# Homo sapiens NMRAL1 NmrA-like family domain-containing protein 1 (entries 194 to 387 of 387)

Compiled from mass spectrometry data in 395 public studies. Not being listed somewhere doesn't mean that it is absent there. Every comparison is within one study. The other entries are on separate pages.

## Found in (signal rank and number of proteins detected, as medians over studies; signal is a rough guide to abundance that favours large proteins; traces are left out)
- THP-1 cells  #3600 of 6100 (7 studies, 2300 to 4600)
- glioma stem cells  #3900 of 7000 (1 study)
- A375 cells  #3600 of 6200 (8 studies, middle half 3400 to 3900)
- peripheral blood mononuclear cells  #3600 of 6300 (3 studies, 3000 to 4100)
- medulloblastoma tumor  #4200 of 8300 (1 study)
- T cells  #3200 of 4800 (2 studies, 3000 to 3400)
- HEL92.1.7 cells  #3500 of 5800 (1 study)
- TEX cells  #3800 of 6800 (1 study)
- lentoid bodies  #4300 of 8700 (1 study)
- THP-1 macrophages  #3500 of 5500 (5 studies, 3100 to 3900)
- HUVEC-CS cells  #3600 of 5900 (1 study)
- colon goblet cells  #3800 of 6800 (1 study)
- U-937 cells  #3700 of 6400 (3 studies, 3600 to 3800)
- 1321N1 cells  #4900 of 11000 (1 study)
- KG-1 cells  #3600 of 6000 (1 study)
- MDA-MB-468 cells  #3800 of 6700 (3 studies, 2400 to 4200)
- colon cancer cells  #3700 of 6100 (1 study)
- Panc 10.05 cells  #3500 of 5500 (1 study)
- memory T cells  #3500 of 5500 (1 study)
- JHOC-5 cells  #3900 of 6900 (2 studies, 2700 to 5100)
- Caco-2 cells (Homo sapiens with Severe acute respiratory syndrome coronavirus 2)  #3700 of 6100 (2 studies, 2200 to 5200)
- HFFF-TERT fibroblasts (Homo sapiens with Human betaherpesvirus 5)  #4200 of 7800 (1 study)
- EOL-1 cells  #3600 of 5900 (1 study)
- midbrain organoids  #3800 of 6300 (1 study)
- mesangial cells  #3900 of 6800 (1 study)
- pancreatic neuroendocrine neoplasm  #4000 of 7000 (1 study)
- RKO cells  #4000 of 7200 (2 studies, 4000 to 4100)
- kidney cortex  #3700 of 6200 (1 study)
- ML-2 cells  #3600 of 5800 (1 study)
- KG-1a cells  #3700 of 6000 (1 study)
- mesenchymal stem cells  #4100 of 7500 (1 study)
- jejunal enteroids  #3900 of 6700 (1 study)
- SH-SY5Y cells  #4600 of 9400 (5 studies, 3100 to 5400)
- naive T cells  #3500 of 5400 (1 study)
- adrenal gland  #4000 of 6900 (2 studies, 3600 to 4300)
- retinal pigment epithelium  #4000 of 7100 (1 study)
- LS174T cells  #3700 of 6000 (1 study)
- skin tumor  #3900 of 6500 (1 study)
- MelJuSo cells  #3900 of 6700 (1 study)
- NALM-6 cells  #4300 of 8100 (1 study)
- A673 cells  #3800 of 6300 (1 study)
- embryoid bodies  #4100 of 7200 (1 study)
- Ewing sarcoma cells  #4100 of 7300 (1 study)
- iPSC-derived cardiomyocytes  #4500 of 8600 (2 studies, 3800 to 5200)
- THP-1 macrophages (Homo sapiens with Vaccinia virus)  #4100 of 7200 (1 study)
- anterior lens capsule  #3600 of 5500 (1 study)
- thoracic aorta  #4000 of 6800 (1 study)
- keratinocytes  #3400 of 4900 (1 study)
- granulosa cells  #3700 of 5700 (1 study)
- pancreatic islets  #3700 of 5800 (2 studies, 2700 to 4700)
- T-ALL cells  #4200 of 7500 (1 study)
- U1 cells (Homo sapiens with Human immunodeficiency virus 1)  #3900 of 6400 (1 study)
- gastric cancer cell lines  #4300 of 7500 (1 study)
- hTERT RPE-1 cells  #4400 of 7800 (2 studies, 4100 to 4700)
- MOLM-13 cells  #3800 of 5800 (3 studies, 1500 to 4000)
- Ewing sarcoma xenograft tumors (Homo sapiens with Mus musculus)  #3700 of 5600 (1 study)
- foreskin fibroblasts  #4200 of 7200 (1 study)
- colorectal tumor  #4500 of 8000 (2 studies, 3400 to 5600)
- SW620 cells  #4100 of 6800 (3 studies, 3700 to 4400)
- K029A cells  #4100 of 6600 (1 study)
- enteroids  #4000 of 6300 (1 study)
- patient-derived tumoroids  #4100 of 6600 (1 study)
- microglia  #4300 of 7200 (1 study)
- jejunal mucosa  #4100 of 6400 (1 study)
- MIA PaCa-2 cells  #4200 of 6800 (5 studies, 2900 to 4400)
- iPSC-derived astrocytes (Homo sapiens with JC polyomavirus)  #4400 of 7600 (1 study)
- ME-1 cells  #3900 of 5800 (1 study)
- organotypic epidermis  #4200 of 6700 (1 study)
- CD34+ hematopoietic stem/progenitor cells  #4300 of 7000 (1 study)
- telencephalic organoids  #3900 of 5900 (1 study)
- DU145 cells  #4000 of 6200 (2 studies, 3600 to 4400)
- NB4 cells  #4000 of 6000 (1 study)
- HaCaT cells  #4700 of 8400 (3 studies, 3200 to 5400)
- glioblastoma  #4700 of 8300 (2 studies, 3200 to 6100)
- skin fibroblasts  #4400 of 7300 (2 studies, 3200 to 5700)
- Hs 578T cells  #3800 of 5500 (1 study)
- SIG-M5 cells  #4000 of 5800 (1 study)
- aortic endothelial cells  #4800 of 8600 (1 study)
- OCI-AML3 cells  #4000 of 6000 (1 study)
- dermal fibroblasts  #4500 of 7500 (2 studies, 3500 to 5500)
- AML cells  #4100 of 6200 (2 studies, 4000 to 4300)
- MM.1S cells  #4400 of 7100 (2 studies, 3400 to 5500)
- A-498 cells  #4500 of 7400 (1 study)
- HepG2 cells  #4700 of 8000 (4 studies, 3700 to 5400)
- A549-hACE2 cells  #4400 of 6700 (1 study)
- HEK293T cells  #4700 of 7800 (7 studies, 2000 to 5800)
- OCI-AML5 cells  #4100 of 5900 (1 study)
- OPM-2 cells  #4800 of 8100 (1 study)
- tumor  #4200 of 6200 (1 study)
- ovarian tumor  #4700 of 7700 (2 studies, 4000 to 5400)
- urothelial cells  #4700 of 7500 (1 study)
- urothelial cells (Homo sapiens with BK polyomavirus)  #4700 of 7500 (1 study)
- SK-N-BE(2) cells  #4700 of 7600 (1 study)
- A549-hACE2 cells (Homo sapiens with Severe acute respiratory syndrome coronavirus 2)  #4500 of 6700 (1 study)
- iPSC-derived midbrain progenitor cells  #4500 of 6700 (1 study)
- leukemic stem/progenitor cells  #4900 of 7800 (1 study)
- NCI-H2030 cells  #5000 of 7900 (1 study)
- Caco-2 cells  #4700 of 7100 (2 studies, 4300 to 5100)
- iPSC-derived cardiac cells  #4700 of 6800 (1 study)
- OV81.2 cells  #4800 of 7200 (1 study)
- HEK293 cells  #4900 of 7100 (3 studies, 4400 to 7600)
- MD55A3 cells  #5100 of 7700 (1 study)
- D283 Med cells  #5800 of 9600 (1 study)
- head and neck squamous cell carcinoma tumor  #5700 of 9200 (1 study)
- valve interstitial cells  #5300 of 7600 (1 study)
- PSN1 cells  #5800 of 8900 (1 study)
- SEM cells  #5700 of 8100 (1 study)
- Mast97 cells  #6100 of 8700 (1 study)

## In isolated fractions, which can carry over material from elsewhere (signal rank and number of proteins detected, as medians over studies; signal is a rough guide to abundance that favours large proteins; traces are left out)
- angular gyrus, sarkosyl-insoluble fraction  #1200 of 7500 (1 study)

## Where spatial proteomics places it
- cytosol  HEK293 cells, SGBS adipocytes, SGBS preadipocytes, CFBE41o- cells

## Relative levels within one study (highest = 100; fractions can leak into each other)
- BT-20 cells 100, T47D cells 81, HCC38 cells 81, HCC1419 cells 72, down to CAL-51 cells 46
- induced pluripotent stem cells 100, HT-29 cells 67, RKO cells 53
- SD-1 cells 100, Kasumi-1 cells 97, MV4-11 cells 85, HL-60 cells 82, down to OCI-AML2 cells 12
- MOLT-14 cells 100, MOLT-3 cells 95, COG-LL-317 cells 93, MOLT-4 cells 91, down to HPB-ALL cells 10
- Jurkat cells 100, CAL-33 cells 83, HEK293T cells 27, SK-N-AS cells 3
- HLF cells 100, HLE cells 95, SNU-387 cells 73, Hep3B cells 50, down to HuH-1 cells 5
- Jurkat cells 100, A431 cells 84, MCF7 cells 80, BLM cells 77, down to LPS141 cells 16
- AsPC-1 cells 100, Panc 10.05 cells 48, MIA PaCa-2 cells 37, PANC-1 cells 34, down to SW1990 cells 1
- LNCaP cells 100, MCF7 cells 49, Jurkat cells 16, A549 cells 11, down to HEK293 cells 1
- HLF cells 100, HLE cells 96, SNU-387 cells 73, Hep3B cells 51, down to HuH-1 cells 5
- CaOV3 cells 100, SK-OV-3 cells 64, KURAMOCHI cells 62, OVSAHO cells 59, down to JHOC-5 cells 40

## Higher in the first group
- 22Rv1 prostate cancer cells vs benign RWPE-1 cells, both in MEM — human 22Rv1 prostate cancer cells vs human RWPE-1 benign prostate epithelial cells — 1.9x (n=3)
- osteogenic induction for 14 days vs growth medium (day 0), control shRNA cells — human ASC/TERT1 adipose-derived mesenchymal stem cells carrying a control shRNA vector — 1.7x (n=3)
- SARS-CoV-2 infection vs mock — primary human brain astrocytes cultured from healthy cortical tissue — 1.3x (n=3)
- EBV infection (4 days) vs uninfected — primary B cells isolated from human peripheral blood and cultured — 2.1x (n=3)
- EBV infection (7 days) vs uninfected — primary B cells isolated from human peripheral blood and cultured — 2.1x (n=3)
- EBV infection (14 days) vs uninfected — primary B cells isolated from human peripheral blood and cultured — 2.1x (n=3)
- EBV infection (28 days) vs uninfected — primary B cells isolated from human peripheral blood and cultured — 2.2x (n=3)
- SARS-CoV-2 infection (24 h) vs mock — human Calu-3 cells — 2.1x (n=3)
- 1% O2 vs 20% O2 for 7 days — primary human coronary artery endothelial cells cultured for 7 days — 3.3x (n=5)
- embryoid body differentiation vs undifferentiated stem cells — embryoid bodies differentiated from human HS980 embryonic stem cells vs human HS980 embryonic stem cells — 1.5x (n=3)
- chronic BRAF-inhibitor resistant vs parental, both DMSO-treated — human K029A melanoma cells — 1.5x (n=3)
- LNCaP prostate cancer cells vs benign RWPE-1 cells, both in MEM — human LNCaP prostate cancer cells vs human RWPE-1 benign prostate epithelial cells — 3.6x (n=3)
- 3T3-L1A-derived extracellular vesicles (2 µg/ml, 48 h) vs untreated — human MCF-7 breast cancer cells — 1.9x (n=9)
- long-term estrogen-deprived (LTED) vs parental, both serum-starved and unstimulated — human MCF7 breast cancer cells — 1.9x (n=3)
- long-term estrogen-deprived (LTED) cells in their own estrogen-free medium vs parental cells in normal medium — human MCF7 breast cancer cells — 2x (n=3)
- long-term estrogen deprivation vs parental regular medium — human MCF7 breast cancer cells — 2x (n=3)
- day 59 duct-like organoids vs day 13 pancreatic progenitors — pancreatic cells differentiated in vitro from human embryonic stem cell line HUES8 — 1.3x (n=3)
- 2% DMSO vs N2B27 medium without DMSO — human naive pluripotent stem cells differentiated in 2D culture toward trophectoderm — 1.6x
- TBXT-inhibiting DARPin D4 vs control DARPin E3_5, both with non-targeting sgRNA — human UM-Chor1 chordoma cells expressing Cas9 — 1.6x (n=3)

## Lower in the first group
- CR-1-31-B (10 nM, 36 h) vs DMSO — human A375 melanoma cells — 1.8x (n=4)
- day 43 vs day 0 of differentiation — human cerebral organoids derived from stem cells — 1.5x (n=4)
- day 70 vs day 0 of differentiation — human cerebral organoids derived from stem cells — 1.7x (n=4)
- day 120 vs day 0 of differentiation — human cerebral organoids derived from stem cells — 1.7x (n=4)
- cortical organoids (IDMA medium) vs undifferentiated iPSCs — 10-week cortical organoids differentiated from human induced pluripotent stem cells vs human induced pluripotent stem cells (UCLiOO017-A-1 line) — 4.1x (n=3)
- cortical organoids (BrainPhys medium) vs undifferentiated iPSCs — 10-week cortical organoids differentiated from human induced pluripotent stem cells vs human induced pluripotent stem cells (UCLiOO017-A-1 line) — 4.5x (n=3)
- toxic epidermal necrolysis vs healthy skin — pan-cytokeratin-positive keratinocytes laser-microdissected from FFPE skin biopsies of people — 1.6x (n=5)
- late basophilic stage vs proerythroblast/early basophilic stage — FACS-sorted erythroid cells from in vitro differentiation of human CD34+ hematopoietic stem and progenitor cells — 1.7x (n=4)
- polychromatophilic stage vs late basophilic stage — FACS-sorted erythroid cells from in vitro differentiation of human CD34+ hematopoietic stem and progenitor cells — 5.7x (n=4)
- HSV-1 infection 36 h vs 0 h — human gingival fibroblasts cultured in vitro — 1.6x (n=3)
- HSV-1 infection 72 h vs 0 h — human gingival fibroblasts cultured in vitro — 1.6x (n=3)
- TGFB1 (10 ng/mL, 48 h) vs untreated — human HCCLM3 hepatocellular carcinoma cells — quantified only in untreated (n=3)
- indisulam (24 h) vs DMSO — human HCT116 cells — 1.6x (n=6)
- chronic heat stress 39 °C for 1 day vs 37 °C, wild type — human HEK293T cells — 2.2x (n=3)
- chronic heat stress 39 °C for 4 days vs 37 °C, wild type — human HEK293T cells — 2.3x (n=3)
- chronic heat stress 39 °C for 1 day vs 37 °C, Hsp90α knockout — human HEK293T cells — 3.6x (n=3)
- chronic heat stress 39 °C for 4 days vs 37 °C, Hsp90α knockout — human HEK293T cells — 2.9x (n=3); this study has 2 more such comparisons
- 14 days on 2D polystyrene vs day 0 — CD34-positive hematopoietic stem cells from mobilized peripheral blood of healthy donors, expanded in vitro — 1.7x (n=4)
- 14 days on 3D PDMS scaffolds vs day 0 — CD34-positive hematopoietic stem cells from mobilized peripheral blood of healthy donors, expanded in vitro — 1.6x (n=4)
- venetoclax-azacitidine resistant subline vs parental — human HL-60 acute myeloid leukemia cells — 1.7x (n=4)
- replicative senescent vs proliferative — NP-40-soluble fraction of human IMR90 lung fibroblasts — 1.9x (n=4)
- replicative senescent vs proliferative, both ATP-supplemented — NP-40-soluble fraction of human IMR90 lung fibroblasts — 2.1x (n=4)
- replicative senescent vs proliferative — total lysate of human IMR90 lung fibroblasts — 1.8x (n=4)
- day 2 vs day 0 of neuronal differentiation — H9 human embryonic stem cells differentiating into induced neurons by NGN2 induction — 1.4x (n=2)
- day 4 vs day 0 of neuronal differentiation — H9 human embryonic stem cells differentiating into induced neurons by NGN2 induction — 1.8x (n=2)
- day 6 vs day 0 of neuronal differentiation — H9 human embryonic stem cells differentiating into induced neurons by NGN2 induction — 2.2x (n=2)
- day 8 vs day 0 of neuronal differentiation — H9 human embryonic stem cells differentiating into induced neurons by NGN2 induction — 2.1x (n=2); this study has 2 more such comparisons
- day 7 of neuronal differentiation vs undifferentiated iPSCs — human KOLF2.1J iPSCs differentiated into neurons in culture — 3.6x (n=5)
- day 21 of neuronal differentiation vs undifferentiated iPSCs — human KOLF2.1J iPSCs differentiated into neurons in culture — 4.9x (n=5)
- day 28 of neuronal differentiation vs undifferentiated iPSCs — human KOLF2.1J iPSCs differentiated into neurons in culture — 4.1x (n=5)
- day 4 of differentiation vs day 0 iPSCs — human Ff-I01 iPSCs differentiated into hepatocyte-like cells in 2D culture — 2.3x (n=2)
- day 7 of differentiation vs day 0 iPSCs — human Ff-I01 iPSCs differentiated into hepatocyte-like cells in 2D culture — 2.9x (n=3)
- day 9 of differentiation vs day 0 iPSCs — human Ff-I01 iPSCs differentiated into hepatocyte-like cells in 2D culture — 2.7x (n=3)
- day 11 of differentiation vs day 0 iPSCs — human Ff-I01 iPSCs differentiated into hepatocyte-like cells in 2D culture — 3.2x (n=3); this study has 3 more such comparisons
- CDS2 knockout vs control sgRNA — human K562 leukemia cells — 1.9x (n=4)
- LIN28A overexpression vs empty vector — human K562 cells stably transduced with a lentiviral vector — 1.5x (n=3)
- hepatocellular carcinoma tumor vs matched adjacent non-tumor tissue — liver tissue of hepatocellular carcinoma patients — 2x (n=8)
- Melbourne Medium vs conventional DMEM, both in 2D culture — human MDA-MB-231 breast cancer cells — 1.6x (n=4)
- doxycycline-induced EWSR1-FLI1 knockdown vs untreated — human RD-ES Ewing sarcoma cells with doxycycline-inducible EWSR1-FLI1 shRNA — 1.6x (n=3)
- day 18 vs day 0 of neuronal induction, 2D culture — human ReNcell neural stem cells differentiated into neurons — 1.4x (n=2)
- day 18 vs day 0 of neuronal induction, 3D culture — human ReNcell neural stem cells differentiated into neurons — 1.9x (n=2)
- acidic pH 6.4 vs pH 7.4, both in hypoxia — human SW1222 colorectal cancer cells — 1.7x (n=3)
- SW620 vs SW480 cells — human SW620 colorectal adenocarcinoma cells vs human SW480 colorectal adenocarcinoma cells — 1.5x (n=3)
- early-onset Alzheimer's disease vs age-matched cognitively unimpaired younger controls — post-mortem middle temporal lobe grey matter from human donors — 1.6x (n=11)
- reconditioning with whole blood vs decellularized — tissue-engineered human veins — 1.5x (n=15)
- 100 mM ethanol for 48 h vs untreated — human VL-17A cells (HepG2 derivative overexpressing alcohol dehydrogenase and CYP2E1) — 1.6x (n=5)

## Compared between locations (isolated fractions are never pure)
- nucleus vs cytosol, resting cells — Homo sapiens CD4+ T cells — 5.1x lower (n=3)
- membrane/organelle fraction vs cytosol, resting cells — Homo sapiens CD4+ T cells — 3.4x lower (n=3)
- microsomes vs cell lysate — human HEK293T cells expressing cleavable epitope-tagged SEC61b — 1.6x lower (n=3)
- HepG2 cells vs PH5CH hepatocytes — Homo sapiens — 1.6x lower (n=3)
- HLE cells vs PH5CH hepatocytes — Homo sapiens — 1.9x higher (n=3)
- HT-29 cells vs iPSCs — Homo sapiens — 1.4x lower (n=3)
- KURAMOCHI vs CAOV3 cells — Homo sapiens — 1.6x lower (n=6)
- RKO cells vs iPSCs — Homo sapiens — 1.9x lower (n=3)